== rep-1 – Rab proteins geranylgeranyltransferase component A 1 in Caenorhabditis elegans ==

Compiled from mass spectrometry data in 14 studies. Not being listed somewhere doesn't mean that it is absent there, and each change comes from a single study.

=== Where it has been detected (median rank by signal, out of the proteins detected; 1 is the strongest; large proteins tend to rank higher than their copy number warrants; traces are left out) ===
• larva | no. 2000 of 3300 (1 study)
• whole organism | no. 2500 of 5100 (3 studies, 2200 to 3600)
• whole body | no. 3100 of 5300 (4 studies, 2000 to 3500)
• L4 larva | no. 3400 of 6000 (1 study)
• whole animal | no. 3200 of 5000 (3 studies, 2900 to 3500)
• young adult | no. 3800 of 5400 (1 study)

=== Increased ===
• cisplatin (300 ug/ml, 6 h) vs untreated — 1-day-old adult Caenorhabditis elegans wild-type worms — 1.8× (n=4)

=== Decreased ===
• UV-B (60 mJ/cm2, 6 h) vs mock treatment — whole L1 larvae of Caenorhabditis elegans (wild type N2) — 2× (n=5)

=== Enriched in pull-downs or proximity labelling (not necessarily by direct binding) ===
• Sip1 pull-down vs pre-immune serum control, at 37 °C — antiserum co-immunoprecipitations from lysate of mixed-stage Caenorhabditis elegans worms — 2.4× (n=3)